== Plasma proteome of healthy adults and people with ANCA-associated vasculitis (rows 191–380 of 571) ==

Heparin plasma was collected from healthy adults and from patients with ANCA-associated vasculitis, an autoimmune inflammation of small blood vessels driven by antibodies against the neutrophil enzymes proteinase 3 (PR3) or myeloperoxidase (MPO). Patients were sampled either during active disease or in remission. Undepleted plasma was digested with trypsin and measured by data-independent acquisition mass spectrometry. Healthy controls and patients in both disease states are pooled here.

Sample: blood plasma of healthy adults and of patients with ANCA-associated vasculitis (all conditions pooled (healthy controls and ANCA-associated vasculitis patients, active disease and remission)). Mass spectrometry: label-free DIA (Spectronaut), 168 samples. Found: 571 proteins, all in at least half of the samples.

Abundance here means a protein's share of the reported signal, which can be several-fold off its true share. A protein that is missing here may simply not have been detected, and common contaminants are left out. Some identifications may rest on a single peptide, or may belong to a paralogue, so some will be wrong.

IGHV3-15 (Immunoglobulin heavy variable 3-15) [A0A0B4J1V0]: 58 ppm; GP1BA (Platelet glycoprotein Ib alpha chain) [P07359]: 57 ppm; PTGDS (Prostaglandin-H2 D-isomerase) [P41222]: 57 ppm; BCHE (Cholinesterase) [P06276]: 57 ppm; BTD (Biotinidase) [P43251]: 56 ppm; IGLV2-23 (Immunoglobulin lambda variable 2-23) [P01705]: 53 ppm, detected in 149 of 168; CFD (Complement factor D) [P00746]: 53 ppm; ACTA1 (Actin, alpha skeletal muscle) [P68133]: 53 ppm; CA1 (Carbonic anhydrase 1) [P00915]: 52 ppm, detected in 167 of 168; IGHD (Immunoglobulin heavy constant delta) [P01880]: 52 ppm, detected in 162 of 168; PHOX2B (Paired mesoderm homeobox protein 2B) [Q99453]: 52 ppm, detected in 167 of 168; HPR (Haptoglobin-related protein) [P00739]: 52 ppm; QSOX1 (Sulfhydryl oxidase 1) [O00391]: 52 ppm; CPB2 (Carboxypeptidase B2) [Q96IY4]: 52 ppm; IGHV4-28 (Immunoglobulin heavy variable 4-28) [A0A0C4DH34]: 52 ppm; IGHV3-13 (Immunoglobulin heavy variable 3-13) [P01766]: 51 ppm; F11 (Coagulation factor XI) [P03951]: 51 ppm; SERPINA7 (Thyroxine-binding globulin) [P05543]: 49 ppm; ECM1 (Extracellular matrix protein 1) [Q16610]: 48 ppm; FETUB (Fetuin-B) [Q9UGM5]: 46 ppm; TTN (Titin) [Q8WZ42]: 46 ppm; IGLV3-21 (Immunoglobulin lambda variable 3-21) [P80748]: 45 ppm, detected in 164 of 168; HBD (Hemoglobin subunit delta) [P02042]: 45 ppm; C2 (Complement C2) [P06681]: 44 ppm.
CLEC3B (Tetranectin) [P05452]: 41 ppm; PZP (Pregnancy zone protein) [P20742]: 40 ppm, detected in 165 of 168; IGKV1-8 (Immunoglobulin kappa variable 1-8) [A0A0C4DH67]: 40 ppm; IGLV2-14 (Immunoglobulin lambda variable 2-14) [P01704]: 39 ppm, detected in 145 of 168; PROZ (Vitamin K-dependent protein Z) [P22891]: 39 ppm; CRP (C-reactive protein) [P02741]: 39 ppm, detected in 150 of 168; NAGLU (Alpha-N-acetylglucosaminidase) [P54802]: 38 ppm, detected in 165 of 168; IGHV3-38 (Probable non-functional immunoglobulin heavy variable 3-38) [A0A0C4DH36]: 38 ppm; F13B (Coagulation factor XIII B chain) [P05160]: 38 ppm; EFEMP1 (EGF-containing fibulin-like extracellular matrix protein 1) [Q12805]: 38 ppm; S100A8 (Protein S100-A8) [P05109]: 38 ppm; SERPINA10 (Protein Z-dependent protease inhibitor) [Q9UK55]: 37 ppm; IGKV3-7 (Probable non-functional immunoglobulin kappa variable 3-7) [A0A075B6H7]: 37 ppm; FCN2 (Ficolin-2) [Q15485]: 36 ppm, detected in 167 of 168; IGHV3-64D (Immunoglobulin heavy variable 3-64D) [A0A0J9YX35]: 35 ppm; IGLV3-1 (Immunoglobulin lambda variable 3-1) [P01715]: 35 ppm; HGFAC (Hepatocyte growth factor activator serine protease) [Q04756]: 35 ppm; THBS1 (Thrombospondin-1) [P07996]: 35 ppm; APOC4 (Apolipoprotein C-IV) [P55056]: 34 ppm; ARF3/ARF1 (ADP-ribosylation factor 3) [P61204]: 34 ppm, detected in 88 of 168; GGT1 (Glutathione hydrolase 1 proenzyme) [P19440]: 33 ppm, detected in 102 of 168; C8A (Complement component C8 alpha chain) [P07357]: 33 ppm; IGHV3-43 (Immunoglobulin heavy variable 3-43) [A0A0B4J1X8]: 32 ppm; LAMP2 (Lysosome-associated membrane glycoprotein 2) [P13473]: 32 ppm.
APOF (Apolipoprotein F) [Q13790]: 32 ppm; KITLG (Kit ligand) [P21583]: 31 ppm, detected in 152 of 168; IGLV3-16 (Immunoglobulin lambda variable 3-16) [A0A075B6K0]: 31 ppm, detected in 143 of 168; VWF (von Willebrand factor) [P04275]: 31 ppm; IGFBP2 (Insulin-like growth factor-binding protein 2) [P18065]: 30 ppm; C1RL (Complement C1r subcomponent-like protein) [Q9NZP8]: 30 ppm; F13A1 (Coagulation factor XIII A chain) [P00488]: 30 ppm; CAND1 (Cullin-associated NEDD8-dissociated protein 1) [Q86VP6]: 30 ppm, detected in 132 of 168; CST3 (Cystatin-C) [P01034]: 30 ppm, detected in 164 of 168; LCP1 (Plastin-2) [P13796]: 29 ppm; MBL2 (Mannose-binding protein C) [P11226]: 28 ppm; IGKV1-39/IGKV1D-39 (Immunoglobulin kappa variable 1-39) [P01597]: 28 ppm; IGHV5-51 (Immunoglobulin heavy variable 5-51) [A0A0C4DH38]: 28 ppm, detected in 166 of 168; S100A9 (Protein S100-A9) [P06702]: 27 ppm; FCGBP (IgGFc-binding protein) [Q9Y6R7]: 27 ppm; IGLV1-36 (Immunoglobulin lambda variable 1-36) [A0A0B4J1U3]: 27 ppm, detected in 167 of 168; ADIPOQ (Adiponectin) [Q15848]: 26 ppm; PCDHGC5 (Protocadherin gamma-C5) [Q9Y5F6]: 25 ppm, detected in 116 of 168; SELL (L-selectin) [P14151]: 25 ppm; CAT (Catalase) [P04040]: 25 ppm; TMSB4X (Thymosin beta-4) [P62328]: 25 ppm, detected in 166 of 168; APMAP (Adipocyte plasma membrane-associated protein) [Q9HDC9]: 24 ppm; IGKV1-16 (Immunoglobulin kappa variable 1-16) [P04430]: 24 ppm; SERPINA5 (Plasma serine protease inhibitor) [P05154]: 24 ppm.
VASN (Vasorin) [Q6EMK4]: 24 ppm; CDH5 (Cadherin-5) [P33151]: 24 ppm; IGLV3-27 (Immunoglobulin lambda variable 3-27) [P01718]: 23 ppm; PIGR (Polymeric immunoglobulin receptor) [P01833]: 23 ppm; PCYOX1 (Prenylcysteine oxidase 1) [Q9UHG3]: 23 ppm; LDHB (L-lactate dehydrogenase B chain) [P07195]: 22 ppm, detected in 165 of 168; PON3 (Serum paraoxonase/lactonase 3) [Q15166]: 22 ppm, detected in 167 of 168; IGHV3-35 (Probable non-functional immunoglobulin heavy variable 3-35) [A0A0C4DH35]: 22 ppm, detected in 165 of 168; IGLV3-9 (Immunoglobulin lambda variable 3-9) [A0A075B6K5]: 22 ppm; CACNA2D1 (Voltage-dependent calcium channel subunit alpha-2/delta-1) [P54289]: 21 ppm, detected in 166 of 168; IGLV4-69 (Immunoglobulin lambda variable 4-69) [A0A075B6H9]: 21 ppm, detected in 148 of 168; IGKV1D-8 (Immunoglobulin kappa variable 1D-8) [A0A087WSZ0]: 21 ppm; LGALS3BP (Galectin-3-binding protein) [Q08380]: 21 ppm; IGHV3-38-3 (Probable non-functional immunoglobulin heavy variable 3-38-3) [P0DTE1]: 21 ppm, detected in 165 of 168; SAA2 (Serum amyloid A-2 protein) [P0DJI9]: 21 ppm, detected in 147 of 168; IGLV6-57 (Immunoglobulin lambda variable 6-57) [P01721]: 20 ppm; TNXB (Tenascin-X) [P22105]: 20 ppm; IGHV1-2 (Immunoglobulin heavy variable 1-2) [P23083]: 20 ppm, detected in 146 of 168; IGKV1-37/IGKV1D-37 (Probable non-functional immunoglobulinn kappa variable 1-37) [A0A075B6S9]: 20 ppm, detected in 148 of 168; PCOLCE (Procollagen C-endopeptidase enhancer 1) [Q15113]: 20 ppm; LYZ (Lysozyme C) [P61626]: 20 ppm; IGKJ1 (Immunoglobulin kappa joining 1) [A0A0A0MT89]: 19 ppm, detected in 152 of 168; IGHV3OR15-7 (Immunoglobulin heavy variable 3/OR15-7 (pseudogene)) [A0A075B7D8]: 19 ppm, detected in 153 of 168; PVR (Poliovirus receptor) [P15151]: 18 ppm, detected in 166 of 168.
B2M (Beta-2-microglobulin) [H0YLF3]: 18 ppm; LYVE1 (Lymphatic vessel endothelial hyaluronic acid receptor 1) [Q9Y5Y7]: 18 ppm; PRG4 (Proteoglycan 4) [Q92954]: 18 ppm; PFN1 (Profilin-1) [P07737]: 18 ppm; CRTAC1 (Cartilage acidic protein 1) [Q9NQ79]: 18 ppm; PROC (Vitamin K-dependent protein C) [P04070]: 17 ppm, detected in 167 of 168; IGFBP4 (Insulin-like growth factor-binding protein 4) [P22692]: 17 ppm, detected in 160 of 168; MGP (Matrix Gla protein) [P08493]: 17 ppm, detected in 120 of 168; SRGN (Serglycin) [P10124]: 16 ppm, detected in 160 of 168; TFRC (Transferrin receptor protein 1) [P02786]: 16 ppm; IL1RAP (Interleukin-1 receptor accessory protein) [Q9NPH3]: 16 ppm; IGKV1D-16 (Immunoglobulin kappa variable 1D-16) [P01601]: 16 ppm; OLFM1 (Noelin) [Q99784]: 16 ppm, detected in 166 of 168; CAMP (Cathelicidin antimicrobial peptide) [P49913]: 16 ppm; PRDX2 (Peroxiredoxin-2) [P32119]: 16 ppm; COMP (Cartilage oligomeric matrix protein) [P49747]: 16 ppm, detected in 166 of 168; FLNA (Filamin-A) [P21333]: 15 ppm, detected in 167 of 168; MAN1A1 (Mannosyl-oligosaccharide 1,2-alpha-mannosidase IA) [P33908]: 15 ppm; PRDX1 (Peroxiredoxin-1) [Q06830]: 15 ppm, detected in 154 of 168; FCGR3A (Low affinity immunoglobulin gamma Fc region receptor III-A) [P08637]: 15 ppm, detected in 120 of 168; VCAM1 (Vascular cell adhesion protein 1) [P19320]: 15 ppm; ICAM1 (Intercellular adhesion molecule 1) [P05362]: 15 ppm; PRKCSH (Glucosidase 2 subunit beta) [P14314]: 15 ppm, detected in 158 of 168; DBH (Dopamine beta-hydroxylase) [P09172]: 14 ppm, detected in 159 of 168.
AOC3 (Amine oxidase [copper-containing] 3) [Q16853]: 14 ppm, detected in 165 of 168; PEPD (Xaa-Pro dipeptidase) [P12955]: 14 ppm; MMRN2 (Multimerin-2) [Q9H8L6]: 14 ppm, detected in 123 of 168; IGHV1-18 (Immunoglobulin heavy variable 1-18) [A0A0C4DH31]: 13 ppm, detected in 157 of 168; CHL1 (Neural cell adhesion molecule L1-like protein) [O00533]: 13 ppm; IGKV1D-13/IGKV1-13 (Immunoglobulin kappa variable 1D-13) [A0A0B4J2D9]: 13 ppm, detected in 138 of 168; LDHA (L-lactate dehydrogenase A chain) [P00338]: 13 ppm; GAPDH (Glyceraldehyde-3-phosphate dehydrogenase) [P04406]: 13 ppm; IGLV7-46 (Immunoglobulin lambda variable 7-46) [A0A075B6I9]: 13 ppm, detected in 160 of 168; PPIA (Peptidyl-prolyl cis-trans isomerase A) [P62937]: 13 ppm, detected in 166 of 168; RARRES2 (Retinoic acid receptor responder protein 2) [Q99969]: 13 ppm; IGKV1-27 (Immunoglobulin kappa variable 1-27) [A0A075B6S5]: 13 ppm, detected in 161 of 168; CA2 (Carbonic anhydrase 2) [P00918]: 13 ppm, detected in 163 of 168; CNDP1 (Beta-Ala-His dipeptidase) [Q96KN2]: 13 ppm; IGHV3-64 (Immunoglobulin heavy variable 3-64) [A0A075B6Q5]: 13 ppm, detected in 141 of 168; IGFBP5 (Insulin-like growth factor-binding protein 5) [P24593]: 12 ppm, detected in 161 of 168; COLEC11 (Collectin-11) [Q9BWP8]: 12 ppm; KIAA1958 (Uncharacterized protein KIAA1958) [Q8N8K9]: 12 ppm, detected in 106 of 168; CDH13 (Cadherin-13) [P55290]: 11 ppm; TUBB4B (Tubulin beta-4B chain) [P68371]: 11 ppm, detected in 167 of 168; DSG2 (Desmoglein-2) [Q14126]: 11 ppm; CD163 (Scavenger receptor cysteine-rich type 1 protein M130) [Q86VB7]: 11 ppm, detected in 167 of 168; ISLR (Immunoglobulin superfamily containing leucine-rich repeat protein) [O14498]: 11 ppm, detected in 164 of 168; ENPP2 (Autotaxin) [Q13822]: 11 ppm, detected in 163 of 168.
COL18A1 (Collagen alpha-1(XVIII) chain) [P39060]: 11 ppm; A0A0J9YY99 (Ig-like domain-containing protein): 11 ppm; ANG (Angiogenin) [P03950]: 11 ppm, detected in 150 of 168; NRP1 (Neuropilin-1) [O14786]: 10 ppm, detected in 165 of 168; ICOSLG (ICOS ligand) [O75144]: 10 ppm, detected in 167 of 168; F7 (Coagulation factor VII) [P08709]: 10 ppm; ICAM2 (Intercellular adhesion molecule 2) [P13598]: 9.8 ppm; HSPA5 (Endoplasmic reticulum chaperone BiP) [P11021]: 9.8 ppm; GGH (Gamma-glutamyl hydrolase) [Q92820]: 9.7 ppm, detected in 167 of 168; HYOU1 (Hypoxia up-regulated protein 1) [Q9Y4L1]: 9.6 ppm, detected in 146 of 168; LRP1 (Prolow-density lipoprotein receptor-related protein 1) [Q07954]: 9.6 ppm, detected in 167 of 168; REG1A (Lithostathine-1-alpha) [P05451]: 9.5 ppm, detected in 159 of 168; HSP90B1 (Endoplasmin) [P14625]: 9.4 ppm; MCAM (Cell surface glycoprotein MUC18) [P43121]: 9.4 ppm; IGHV1-3 (Immunoglobulin heavy variable 1-3) [A0A0C4DH29]: 9.3 ppm, detected in 116 of 168; YWHAZ (14-3-3 protein zeta/delta) [P63104]: 9.2 ppm, detected in 162 of 168; ALDOA (Fructose-bisphosphate aldolase A) [P04075]: 9.1 ppm, detected in 162 of 168; GSTO1 (Glutathione S-transferase omega-1) [P78417]: 8.8 ppm, detected in 153 of 168; PKM (Pyruvate kinase PKM) [P14618]: 8.5 ppm, detected in 115 of 168; PROCR (Endothelial protein C receptor) [Q9UNN8]: 8.5 ppm, detected in 167 of 168; ALB (Albumin) [A0A087WWT3]: 8.4 ppm, detected in 151 of 168; FGL1 (Fibrinogen-like protein 1) [Q08830]: 8.3 ppm, detected in 162 of 168; MYL6 (Myosin light polypeptide 6) [P60660]: 8.2 ppm, detected in 151 of 168; CD44 (CD44 antigen) [P16070]: 8.2 ppm, detected in 165 of 168.
PEBP4 (Phosphatidylethanolamine-binding protein 4) [Q96S96]: 8.1 ppm, detected in 162 of 168; PRDX6 (Peroxiredoxin-6) [P30041]: 8.1 ppm; SOD3 (Extracellular superoxide dismutase [Cu-Zn]) [P08294]: 8 ppm, detected in 159 of 168; PRG2 (Bone marrow proteoglycan) [P13727]: 7.9 ppm, detected in 129 of 168; TAGLN2 (Transgelin-2) [P37802]: 7.9 ppm, detected in 166 of 168; TRAJ17 (T cell receptor alpha joining 17) [A0A075B6W8]: 7.8 ppm, detected in 142 of 168; FERMT3 (Fermitin family homolog 3) [Q86UX7]: 7.7 ppm, detected in 164 of 168; CTSD (Cathepsin D) [P07339]: 7.7 ppm; TIMP1 (Metalloproteinase inhibitor 1) [P01033]: 7.5 ppm; GSR (Glutathione reductase, mitochondrial) [P00390]: 7.3 ppm, detected in 164 of 168; BST1 (ADP-ribosyl cyclase/cyclic ADP-ribose hydrolase 2) [Q10588]: 7.3 ppm, detected in 162 of 168; NEO1 (Neogenin) [Q92859]: 7.2 ppm, detected in 156 of 168; CSF1R (Macrophage colony-stimulating factor 1 receptor) [P07333]: 7.2 ppm; HSPG2 (Basement membrane-specific heparan sulfate proteoglycan core protein) [P98160]: 7.2 ppm; SLC3A2 (Amino acid transporter heavy chain SLC3A2) [P08195]: 7.2 ppm, detected in 158 of 168; SPP2 (Secreted phosphoprotein 24) [Q13103]: 7.2 ppm, detected in 160 of 168; CD93 (Complement component C1q receptor) [Q9NPY3]: 7.2 ppm, detected in 162 of 168; PTPRG (Receptor-type tyrosine-protein phosphatase gamma) [P23470]: 7.1 ppm; SFTPB (Pulmonary surfactant-associated protein B) [P07988]: 7.1 ppm, detected in 158 of 168; EPB42 (Protein 4.2) [P16452]: 7.1 ppm, detected in 107 of 168; CRISP3 (Cysteine-rich secretory protein 3) [P54108]: 7 ppm, detected in 166 of 168; PLA2G7 (Platelet-activating factor acetylhydrolase) [Q13093]: 7 ppm.